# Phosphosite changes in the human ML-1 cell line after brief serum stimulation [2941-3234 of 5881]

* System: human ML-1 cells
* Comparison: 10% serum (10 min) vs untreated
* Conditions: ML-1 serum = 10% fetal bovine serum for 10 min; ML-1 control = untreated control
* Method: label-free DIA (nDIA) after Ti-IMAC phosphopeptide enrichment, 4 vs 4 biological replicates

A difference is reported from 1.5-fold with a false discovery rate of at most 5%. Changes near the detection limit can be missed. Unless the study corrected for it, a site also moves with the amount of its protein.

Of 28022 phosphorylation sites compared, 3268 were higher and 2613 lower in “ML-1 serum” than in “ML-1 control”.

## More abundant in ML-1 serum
gene	site	protein_id	description	fold	replicates_agreeing
SETD3	S12	Q86TU7	Actin-histidine N-methyltransferase	3.4×	4/4
PPP1R12C	S407	Q9BZL4	Protein phosphatase 1 regulatory subunit 12C	3.4×	4/4
IRS2	S679	Q9Y4H2	Insulin receptor substrate 2	3.4×	4/4
MTM1	S588	Q13496	Myotubularin	3.4×	4/4
USP42	S499	Q9H9J4	Ubiquitin carboxyl-terminal hydrolase 42	3.4×	4/4
CAMSAP1	S1052	Q5T5Y3	Calmodulin-regulated spectrin-associated protein 1	3.4×	4/4
CAMKK1	S117	Q8N5S9	Calcium/calmodulin-dependent protein kinase kinase 1	3.4×	4/4
WASF2	S296	Q9Y6W5	Actin-binding protein WASF2	3.4×	4/4
NHSL3	S322	Q9P206	NHS-like protein 3	3.4×	4/4
NHSL3	S319	Q9P206	NHS-like protein 3	3.4×	4/4
DENND2B	S673	P78524	DENN domain-containing protein 2B	3.4×	4/4
RANBP2	S1656	P49792	E3 SUMO-protein ligase RanBP2	3.4×	4/4
RANBP2	S1715	P49792	E3 SUMO-protein ligase RanBP2	3.4×	4/4
RANBP2	S1597	P49792	E3 SUMO-protein ligase RanBP2	3.4×	4/4
MBD1	S399	Q9UIS9	Methyl-CpG-binding domain protein 1	3.4×	4/4
LUC7L2	S18	Q9Y383	Putative RNA-binding protein Luc7-like 2	3.4×	4/4
APC	S2207	P25054	Adenomatous polyposis coli protein	3.4×	4/4
ARHGAP35	S589	Q9NRY4	Rho GTPase-activating protein 35	3.4×	4/4
MIDEAS	T655	Q6PJG2	Mitotic deacetylase-associated SANT domain protein	3.4×	4/4
PICALM	T301	Q13492	Phosphatidylinositol-binding clathrin assembly protein	3.4×	4/4
AHNAK	S947	Q09666	Neuroblast differentiation-associated protein AHNAK	3.4×	4/4
TMEM51	T234	Q9NW97	Transmembrane protein 51	3.4×	4/4
INCENP	S312	Q9NQS7	Inner centromere protein	3.4×	4/4
MSN	T526	P26038	Moesin	3.4×	4/4
CDCA5	S75	Q96FF9	Sororin	3.4×	4/4
ERBIN	S403	Q96RT1	Erbin	3.4×	4/4
ZNF638	S383	Q14966	Zinc finger protein 638	3.4×	4/4
SETD1B	Y1763	Q9UPS6	Histone-lysine N-methyltransferase SETD1B	3.4×	4/4
ZBTB18	S321	Q99592	Zinc finger and BTB domain-containing protein 18	3.4×	4/4
SOWAHC	S126	Q53LP3	Ankyrin repeat domain-containing protein SOWAHC	3.4×	4/4
PAK2	S58	Q13177	Serine/threonine-protein kinase PAK 2	3.4×	4/4
RBMX	S141	P38159	RNA-binding motif protein, X chromosome	3.4×	4/4
ETV5	S248	P41161	ETS translocation variant 5	3.4×	4/4
DOCK7	S24	Q96N67	Dedicator of cytokinesis protein 7	3.4×	4/4
GPRC5B	T318	Q9NZH0	G-protein coupled receptor family C group 5 member B	3.4×	4/4
FOSL2	S83	P15408	Fos-related antigen 2	3.4×	4/4
PARN	S557	O95453	Poly(A)-specific ribonuclease PARN	3.4×	4/4
PKP4	S515	Q99569	Plakophilin-4	3.4×	4/4
FMNL2	S1018	Q96PY5	Formin-like protein 2	3.4×	4/4
ZNF629	S616	Q9UEG4	Zinc finger protein 629	3.4×	4/4
CNOT2	S157	Q9NZN8	CCR4-NOT transcription complex subunit 2	3.4×	4/4
GLI3	Y168	P10071	Transcriptional activator GLI3	3.4×	4/4
FAM193A	S642	P78312	Protein FAM193A	3.4×	4/4
AGAP3	S498	Q96P47	Arf-GAP with GTPase, ANK repeat and PH domain-containing protein 3	3.4×	4/4
EPB41L5	S436	Q9HCM4	Band 4.1-like protein 5	3.4×	4/4
PLEKHA4	S201	Q9H4M7	Pleckstrin homology domain-containing family A member 4	3.3×	4/4
MED1	S953	Q15648	Mediator of RNA polymerase II transcription subunit 1	3.3×	4/4
GOLGA8R	S371	I6L899	Golgin subfamily A member 8R	3.3×	4/4
LASP1	S182	Q14847	LIM and SH3 domain protein 1	3.3×	4/4
STAC	S255	Q99469	SH3 and cysteine-rich domain-containing protein	3.3×	4/4
TNIK	S1021	Q9UKE5	TRAF2 and NCK-interacting protein kinase	3.3×	4/4
NASP	S706	P49321	Nuclear autoantigenic sperm protein	3.3×	4/4
MCM3AP	S114	O60318	Germinal-center associated nuclear protein	3.3×	4/4
SIPA1L3	S1160	O60292	Signal-induced proliferation-associated 1-like protein 3	3.3×	4/4
KRT8	S475	P05787	Keratin, type II cytoskeletal 8	3.3×	4/4
MAST4	S1779	O15021	Microtubule-associated serine/threonine-protein kinase 4	3.3×	4/4
PPP6R1	S726	Q9UPN7	Serine/threonine-protein phosphatase 6 regulatory subunit 1	3.3×	4/4
LRRFIP1	S766	Q32MZ4	Leucine-rich repeat flightless-interacting protein 1	3.3×	4/4
ERF	T357	P50548	ETS domain-containing transcription factor ERF	3.3×	4/4
STIM1	S595	Q13586	Stromal interaction molecule 1	3.3×	4/4
PDE3B	S495	Q13370	cGMP-inhibited 3',5'-cyclic phosphodiesterase 3B	3.3×	4/4
SSBP2	T333	P81877	Single-stranded DNA-binding protein 2	3.3×	4/4
STMN1	S25	P16949	Stathmin	3.3×	4/4
FMNL2	S205	Q96PY5	Formin-like protein 2	3.3×	4/4
MAP4	S68	P27816	Microtubule-associated protein 4	3.3×	4/4
THRAP3	S220	Q9Y2W1	Thyroid hormone receptor-associated protein 3	3.3×	4/4
OSBPL10	S188	Q9BXB5	Oxysterol-binding protein-related protein 10	3.3×	4/4
CREB1	S128	P16220	Cyclic AMP-responsive element-binding protein 1	3.3×	4/4
BCL7C	S97	Q8WUZ0	B-cell CLL/lymphoma 7 protein family member C	3.3×	4/4
OSBPL3	S173	Q9H4L5	Oxysterol-binding protein-related protein 3	3.3×	4/4
PRRC2B	S1224	Q5JSZ5	Protein PRRC2B	3.3×	4/4
RAI14	T249	Q9P0K7	Ankycorbin	3.3×	4/4
RECQL4	S27	O94761	ATP-dependent DNA helicase Q4	3.3×	4/4
ARID5B	S1002	Q14865	AT-rich interactive domain-containing protein 5B	3.3×	4/4
DSP	S2209	P15924	Desmoplakin	3.3×	4/4
WDR24	T464	Q96S15	GATOR2 complex protein WDR24	3.3×	4/4
PACS1	T319	Q6VY07	Phosphofurin acidic cluster sorting protein 1	3.3×	4/4
AKAP13	S2563	Q12802	A-kinase anchor protein 13	3.3×	4/4
RICTOR	S1396	Q6R327	Rapamycin-insensitive companion of mTOR	3.3×	4/4
PHLDB2	S980	Q86SQ0	Pleckstrin homology-like domain family B member 2	3.3×	4/4
SYNPO	S909	Q8N3V7	Synaptopodin	3.3×	4/4
ZBTB14	T253	O43829	Zinc finger and BTB domain-containing protein 14	3.3×	4/4
RAB11FIP5	S418	Q9BXF6	Rab11 family-interacting protein 5	3.3×	4/4
IRS1	S374	P35568	Insulin receptor substrate 1	3.3×	4/4
SLC29A3	S280	Q9BZD2	Equilibrative nucleoside transporter 3	3.3×	4/4
SYTL2	S344	Q9HCH5	Synaptotagmin-like protein 2	3.2×	4/4
LIN9	S65	Q5TKA1	Protein lin-9 homolog	3.2×	4/4
VPS26B	S302	Q4G0F5	Vacuolar protein sorting-associated protein 26B	3.2×	4/4
SIK3	T71	Q9Y2K2	Serine/threonine-protein kinase SIK3	3.2×	4/4
MBD1	T505	Q9UIS9	Methyl-CpG-binding domain protein 1	3.2×	4/4
SHROOM3	S391	Q8TF72	Protein Shroom3	3.2×	4/4
SERBP1	S63	Q8NC51	SERPINE1 mRNA-binding protein 1	3.2×	4/4
SIPA1L1	S1572	O43166	Signal-induced proliferation-associated 1-like protein 1	3.2×	4/4
CARMIL1	S1101	Q5VZK9	F-actin-uncapping protein LRRC16A	3.2×	4/4
WAPL	S156	Q7Z5K2	Wings apart-like protein homolog	3.2×	4/4
SOS1	S1134	Q07889	Son of sevenless homolog 1	3.2×	4/4
VASP	T335	P50552	Vasodilator-stimulated phosphoprotein	3.2×	4/4
TMEM139	S146	Q8IV31	Transmembrane protein 139	3.2×	4/4
AHCY	S183	P23526	Adenosylhomocysteinase	3.2×	4/4
PTOV1	S73	Q86YD1	Prostate tumor-overexpressed gene 1 protein	3.2×	4/4
PHF2	S1056	O75151	Lysine-specific demethylase PHF2	3.2×	4/4
TPR	T2137	P12270	Nucleoprotein TPR	3.2×	4/4
TRIOBP	S856	Q9H2D6	TRIO and F-actin-binding protein	3.2×	4/4
PRKD2	S876	Q9BZL6	Serine/threonine-protein kinase D2	3.2×	4/4
RASSF6	S157	Q6ZTQ3	Ras association domain-containing protein 6	3.2×	4/4
TNRC18	T1042	O15417	Trinucleotide repeat-containing gene 18 protein	3.2×	4/4
MAP2	S788	P11137	Microtubule-associated protein 2	3.2×	4/4
ARL6IP6	T19	Q8N6S5	ADP-ribosylation factor-like protein 6-interacting protein 6	3.2×	4/4
NUP153	T388	P49790	Nuclear pore complex protein Nup153	3.2×	4/4
HDAC7	S181	Q8WUI4	Histone deacetylase 7	3.2×	4/4
AHNAK	S1324	Q09666	Neuroblast differentiation-associated protein AHNAK	3.2×	4/4
HDLBP	S1252	Q00341	Vigilin	3.2×	4/4
PLEKHA3	Y243	Q9HB20	Pleckstrin homology domain-containing family A member 3	3.2×	4/4
NDRG1	S330	Q92597	Protein NDRG1	3.2×	4/4
POM121	S179	Q96HA1	Nuclear envelope pore membrane protein POM 121	3.2×	4/4
ARHGAP17	S808	Q68EM7	Rho GTPase-activating protein 17	3.2×	4/4
ACIN1	S125	Q9UKV3	Apoptotic chromatin condensation inducer in the nucleus	3.2×	4/4
NIFK	T238	Q9BYG3	MKI67 FHA domain-interacting nucleolar phosphoprotein	3.2×	4/4
AKAP13	S1731	Q12802	A-kinase anchor protein 13	3.2×	4/4
UBR5	S2369	O95071	E3 ubiquitin-protein ligase UBR5	3.2×	4/4
PRUNE2	S737	Q8WUY3	Protein prune homolog 2	3.2×	4/4
DLG5	T1301	Q8TDM6	Disks large homolog 5	3.2×	4/4
SHROOM3	S403	Q8TF72	Protein Shroom3	3.2×	4/4
WNK3	S1329	Q9BYP7	Serine/threonine-protein kinase WNK3	3.2×	4/4
CHD8	T1398	Q9HCK8	Chromodomain-helicase-DNA-binding protein 8	3.2×	4/4
IRAK1	S110	P51617	Interleukin-1 receptor-associated kinase 1	3.1×	4/4
TNRC18	S2771	O15417	Trinucleotide repeat-containing gene 18 protein	3.1×	4/4
MYC	S308	P01106	Myc proto-oncogene protein	3.1×	4/4
RHPN2	S639	Q8IUC4	Rhophilin-2	3.1×	4/4
BLTP3A	S1087	Q6BDS2	Bridge-like lipid transfer protein family member 3A	3.1×	4/4
TSC2	T1462	P49815	Tuberin	3.1×	4/4
NUMA1	S2047	Q14980	Nuclear mitotic apparatus protein 1	3.1×	4/4
MRTFA	S312	Q969V6	Myocardin-related transcription factor A	3.1×	4/4
SNRNP40	T40	Q96DI7	U5 small nuclear ribonucleoprotein 40 kDa protein	3.1×	4/4
NIPAL2	Y363	Q9H841	NIPA-like protein 2	3.1×	4/4
STARD3NL	S27	O95772	STARD3 N-terminal-like protein	3.1×	4/4
ATR	S435	Q13535	Serine/threonine-protein kinase ATR	3.1×	4/4
CASKIN1	T640	Q8WXD9	Caskin-1	3.1×	4/4
MAP2K2	S222	P36507	Dual specificity mitogen-activated protein kinase kinase 2	3.1×	4/4
MIDEAS	S661	Q6PJG2	Mitotic deacetylase-associated SANT domain protein	3.1×	4/4
DLG5	S1305	Q8TDM6	Disks large homolog 5	3.1×	4/4
MAP2	S821	P11137	Microtubule-associated protein 2	3.1×	4/4
MAP1B	S1362	P46821	Microtubule-associated protein 1B	3.1×	4/4
PPP1R13L	S357	Q8WUF5	RelA-associated inhibitor	3.1×	4/4
CEP192	S804	Q8TEP8	Centrosomal protein of 192 kDa	3.1×	4/4
SF3A1	S413	Q15459	Splicing factor 3A subunit 1	3.1×	4/4
SUPT20H	S519	Q8NEM7	Transcription factor SPT20 homolog	3.1×	4/4

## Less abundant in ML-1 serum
gene	residue	protein_id	description	fold	replicates_agreeing
MAP1S	S475	Q66K74	Microtubule-associated protein 1S	2.6×	4/4
EHMT1	S1048	Q9H9B1	Histone-lysine N-methyltransferase EHMT1	2.6×	4/4
TFEB	S109 and/or S114	P19484	Transcription factor EB	2.6×	4/4
CRCP	S37	O75575	DNA-directed RNA polymerase III subunit RPC9	2.6×	4/4
PIKFYVE	S1544	Q9Y2I7	1-phosphatidylinositol 3-phosphate 5-kinase	2.6×	4/4
AHDC1	S1476	Q5TGY3	Transcription factor Gibbin	2.6×	4/4
ARFGAP3	S428	Q9NP61	ADP-ribosylation factor GTPase-activating protein 3	2.6×	4/4
DEPTOR	S299	Q8TB45	DEP domain-containing mTOR-interacting protein	2.6×	4/4
ATRX	S925	P46100	Transcriptional regulator ATRX	2.6×	4/4
DVL1	S51	O14640	Segment polarity protein dishevelled homolog DVL-1	2.6×	4/4
SH3BP4	S279	Q9P0V3	SH3 domain-binding protein 4	2.6×	4/4
TXNL1	S9	O43396	Thioredoxin-like protein 1	2.6×	4/4
CCDC8	S202	Q9H0W5	Coiled-coil domain-containing protein 8	2.6×	4/4
MAP1A	S2090	P78559	Microtubule-associated protein 1A	2.6×	4/4
MAP1A	S2092	P78559	Microtubule-associated protein 1A	2.6×	4/4
IRS2	T350	Q9Y4H2	Insulin receptor substrate 2	2.6×	4/4
ERBB2	S1083	P04626	Receptor tyrosine-protein kinase erbB-2	2.6×	4/4
CD99	T181	P14209	CD99 antigen	2.6×	4/4
ADCY3	S525	O60266	Adenylate cyclase type 3	2.6×	4/4
ARHGAP31	S476	Q2M1Z3	Rho GTPase-activating protein 31	2.6×	4/4
SLC4A7	S242	Q9Y6M7	Sodium bicarbonate cotransporter 3	2.6×	4/4
NFATC4	S213	Q14934	Nuclear factor of activated T-cells, cytoplasmic 4	2.6×	4/4
NFATC4	S217	Q14934	Nuclear factor of activated T-cells, cytoplasmic 4	2.6×	4/4
WNK1	S1261	Q9H4A3	Serine/threonine-protein kinase WNK1	2.6×	4/4
CIAPIN1	T136	Q6FI81	Anamorsin	2.6×	4/4
RPL18	T136	Q07020	Large ribosomal subunit protein eL18	2.6×	4/4
RB1CC1	S629	Q8TDY2	RB1-inducible coiled-coil protein 1	2.6×	4/4
NUMBL	S313	Q9Y6R0	Numb-like protein	2.6×	4/4
AHNAK	S1138	Q09666	Neuroblast differentiation-associated protein AHNAK	2.5×	4/4
HSPH1	S496	Q92598	Heat shock protein 105 kDa	2.5×	4/4
SBF1	S969	O95248	Myotubularin-related protein 5	2.5×	4/4
CAVIN1	T279	Q6NZI2	Caveolae-associated protein 1	2.5×	4/4
CAMLG	S40	P49069	Guided entry of tail-anchored proteins factor CAMLG	2.5×	4/4
CAMK2D	S494	Q13557	Calcium/calmodulin-dependent protein kinase type II subunit delta	2.5×	4/4
DYNC1H1	S3857	Q14204	Cytoplasmic dynein 1 heavy chain 1	2.5×	4/4
PUM1	S229	Q14671	Pumilio homolog 1	2.5×	4/4
TNS2	S972	Q63HR2	Tensin-2	2.5×	4/4
AJM1	S468	C9J069	Apical junction component 1 homolog	2.5×	4/4
TENM3	S215	Q9P273	Teneurin-3	2.5×	4/4
S1PR5	S381	Q9H228	Sphingosine 1-phosphate receptor 5	2.5×	4/4
PNN	S381	Q9H307	Pinin	2.5×	4/4
PRR12	T224	Q9ULL5	Proline-rich protein 12	2.5×	4/4
DNAJC6	T572	O75061	Auxilin	2.5×	4/4
SH3PXD2A	S406	Q5TCZ1	SH3 and PX domain-containing protein 2A	2.5×	4/4
FZD6	S526	O60353	Frizzled-6	2.5×	4/4
TAMALIN	T77	Q7Z6J2	Protein TAMALIN	2.5×	4/4
HECTD1	S1533	Q9ULT8	E3 ubiquitin-protein ligase HECTD1	2.5×	4/4
OSBPL11	S181	Q9BXB4	Oxysterol-binding protein-related protein 11	2.5×	4/4
MEF2C	S240	Q06413	Myocyte-specific enhancer factor 2C	2.5×	4/4
SGO1	S507	Q5FBB7	Shugoshin 1	2.5×	4/4
VPS13B	T1025	Q7Z7G8	Intermembrane lipid transfer protein VPS13B	2.5×	4/4
TONSL	S905	Q96HA7	Tonsoku-like protein	2.5×	4/4
TFPI2	S168	P48307	Tissue factor pathway inhibitor 2	2.5×	4/4
CLINT1	T284	Q14677	Clathrin interactor 1	2.5×	4/4
ARHGAP29	S21	Q52LW3	Rho GTPase-activating protein 29	2.5×	4/4
LIN37	S138	Q96GY3	Protein lin-37 homolog	2.5×	4/4
SRGAP1	S886	Q7Z6B7	SLIT-ROBO Rho GTPase-activating protein 1	2.5×	4/4
SNTA1	S189	Q13424	Alpha-1-syntrophin	2.5×	4/4
FARP1	T24	Q9Y4F1	FERM, ARHGEF and pleckstrin domain-containing protein 1	2.5×	4/4
KLHL22	T605	Q53GT1	Kelch-like protein 22	2.5×	4/4
TMEM104	S120	Q8NE00	Transmembrane protein 104	2.5×	4/4
ADAM17	S791	P78536	Disintegrin and metalloproteinase domain-containing protein 17	2.5×	4/4
PLEKHO2	S439	Q8TD55	Pleckstrin homology domain-containing family O member 2	2.5×	4/4
SPEG	S390	Q15772	Striated muscle preferentially expressed protein kinase	2.5×	4/4
CTNNB1	S45	P35222	Catenin beta-1	2.5×	4/4
SYNPO	S501	Q8N3V7	Synaptopodin	2.5×	4/4
CDC25C	S263	P30307	M-phase inducer phosphatase 3	2.5×	4/4
CHMP7	S232	Q8WUX9	Charged multivesicular body protein 7	2.5×	4/4
TSEN34	S136	Q9BSV6	tRNA-splicing endonuclease subunit Sen34	2.5×	4/4
MYOF	S193	Q9NZM1	Myoferlin	2.5×	4/4
BIN1	S303	O00499	Myc box-dependent-interacting protein 1	2.5×	4/4
SIK3	S974	Q9Y2K2	Serine/threonine-protein kinase SIK3	2.5×	4/4
MAPK6	S688	Q16659	Mitogen-activated protein kinase 6	2.5×	4/4
MAPK6	S684	Q16659	Mitogen-activated protein kinase 6	2.5×	4/4
MPP7	S313	Q5T2T1	MAGUK p55 subfamily member 7	2.5×	4/4
FOXP4	S448	Q8IVH2	Forkhead box protein P4	2.5×	4/4
PRKD1	S235	Q15139	Serine/threonine-protein kinase D1	2.5×	4/4
NES	S51	P48681	Nestin	2.5×	4/4
USP6NL	S396	Q92738	USP6 N-terminal-like protein	2.5×	4/4
NOS1AP	S371	O75052	Carboxyl-terminal PDZ ligand of neuronal nitric oxide synthase protein	2.5×	4/4
RGPD4	S1743	Q7Z3J3	RanBP2-like and GRIP domain-containing protein 4	2.5×	4/4
PLEC	S647	Q15149	Plectin	2.5×	4/4
PSD3	S325	Q9NYI0	PH and SEC7 domain-containing protein 3	2.5×	4/4
CGN	S261	Q9P2M7	Cingulin	2.5×	4/4
SYNE2	S4350	Q8WXH0	Nesprin-2	2.5×	4/4
ARHGEF40	T371	Q8TER5	Rho guanine nucleotide exchange factor 40	2.5×	4/4
MAP7	S365	Q14244	Ensconsin	2.5×	4/4
KIF13B	S1644	Q9NQT8	Kinesin-like protein KIF13B	2.5×	4/4
CGN	S155	Q9P2M7	Cingulin	2.4×	4/4
CCDC9B	S387	Q6ZUT6	Coiled-coil domain-containing protein 9B	2.4×	4/4
UHRF2	S667	Q96PU4	E3 ubiquitin-protein ligase UHRF2	2.4×	4/4
CRTC1	S64	Q6UUV9	CREB-regulated transcription coactivator 1	2.4×	4/4
CTNND1	S171	O60716	Catenin delta-1	2.4×	4/4
EPB41L5	S532	Q9HCM4	Band 4.1-like protein 5	2.4×	4/4
TTC28	S1380	Q96AY4	Tetratricopeptide repeat protein 28	2.4×	4/4
NCKAP5L	S571	Q9HCH0	Nck-associated protein 5-like	2.4×	4/4
SPAST	T303	Q9UBP0	Spastin	2.4×	4/4
TMCC2	S194	O75069	Transmembrane and coiled-coil domains protein 2	2.4×	4/4
RAB11FIP1	S438	Q6WKZ4	Rab11 family-interacting protein 1	2.4×	4/4
TEX2	S170	Q8IWB9	Testis-expressed protein 2	2.4×	4/4
MAST3	S774	O60307	Microtubule-associated serine/threonine-protein kinase 3	2.4×	4/4
PANK4	T406	Q9NVE7	4'-phosphopantetheine phosphatase	2.4×	4/4
AMOTL2	S667	Q9Y2J4	Angiomotin-like protein 2	2.4×	4/4
SYTL3	S185	Q4VX76	Synaptotagmin-like protein 3	2.4×	4/4
IRS2	S1162	Q9Y4H2	Insulin receptor substrate 2	2.4×	4/4
CLIP1	T287	P30622	CAP-Gly domain-containing linker protein 1	2.4×	4/4
EPS15L1	S235	Q9UBC2	Epidermal growth factor receptor substrate 15-like 1	2.4×	4/4
SP2	S78	Q02086	Transcription factor Sp2	2.4×	4/4
RAB14	S97	P61106	Ras-related protein Rab-14	2.4×	4/4
STX16	S41	O14662	Syntaxin-16	2.4×	4/4
PHKA1	S981	P46020	Phosphorylase b kinase regulatory subunit alpha, skeletal muscle isoform	2.4×	4/4
ADCY9	S610	O60503	Adenylate cyclase type 9	2.4×	4/4
DDHD2	S593	O94830	Triacylglycerol hydrolase DDHD2	2.4×	4/4
ANK2	S919	Q01484	Ankyrin-2	2.4×	4/4
LUZP1	S611	Q86V48	Leucine zipper protein 1	2.4×	4/4
SSH2	T1422	Q76I76	Protein phosphatase Slingshot homolog 2	2.4×	4/4
XIAP	S406	P98170	E3 ubiquitin-protein ligase XIAP	2.4×	4/4
ARF1	S62	P84077	ADP-ribosylation factor 1	2.4×	4/4
SARM1	S548	Q6SZW1	NAD(+) hydrolase SARM1	2.4×	4/4
SLC8A1	S392	P32418	Sodium/calcium exchanger 1	2.4×	4/4
EGFR	S1042	P00533	Epidermal growth factor receptor	2.4×	4/4
GLIS3	Y553	Q8NEA6	Zinc finger protein GLIS3	2.4×	4/4
JAKMIP3	S622	Q5VZ66	Janus kinase and microtubule-interacting protein 3	2.4×	4/4
KIF1B	S1659	O60333	Kinesin-like protein KIF1B	2.4×	4/4
GEN1	S893	Q17RS7	Flap endonuclease GEN homolog 1	2.4×	4/4
SRCIN1	S616	Q9C0H9	SRC kinase signaling inhibitor 1	2.4×	4/4
NHSL3	S620	Q9P206	NHS-like protein 3	2.4×	4/4
FAT4	S4655	Q6V0I7	Protocadherin Fat 4	2.4×	4/4
CAMSAP1	S862	Q5T5Y3	Calmodulin-regulated spectrin-associated protein 1	2.4×	4/4
BLTP1	S3613	Q2LD37	Bridge-like lipid transfer protein family member 1	2.4×	4/4
ARHGEF11	S851	O15085	Rho guanine nucleotide exchange factor 11	2.4×	4/4
ARHGEF40	S214	Q8TER5	Rho guanine nucleotide exchange factor 40	2.4×	4/4
GAPVD1	T390	Q14C86	GTPase-activating protein and VPS9 domain-containing protein 1	2.4×	4/4
RARS1	S38	P54136	Arginine--tRNA ligase, cytoplasmic	2.4×	4/4
FGD1	S816	P98174	FYVE, RhoGEF and PH domain-containing protein 1	2.4×	4/4
C2CD2	S662	Q9Y426	C2 domain-containing protein 2	2.4×	4/4
MAP7	S202	Q14244	Ensconsin	2.4×	4/4
SH3KBP1	S445	Q96B97	SH3 domain-containing kinase-binding protein 1	2.4×	4/4
KDM6A	S769	O15550	Lysine-specific demethylase 6A	2.4×	4/4
EEIG2	S193	Q5T8I3	EEIG family member 2	2.4×	4/4
PDE4A	S13	P27815	3',5'-cyclic-AMP phosphodiesterase 4A	2.4×	4/4
PPARGC1A	S266	Q9UBK2	Peroxisome proliferator-activated receptor gamma coactivator 1-alpha	2.4×	4/4
RER1	S6	O15258	Protein RER1	2.4×	4/4
DNPEP	T213	Q9ULA0	Aspartyl aminopeptidase	2.4×	4/4
RNF19A	S518	Q9NV58	E3 ubiquitin-protein ligase RNF19A	2.4×	4/4
TNIK	T1351	Q9UKE5	TRAF2 and NCK-interacting protein kinase	2.4×	4/4
RPS2	S77	P15880	Small ribosomal subunit protein uS5	2.4×	4/4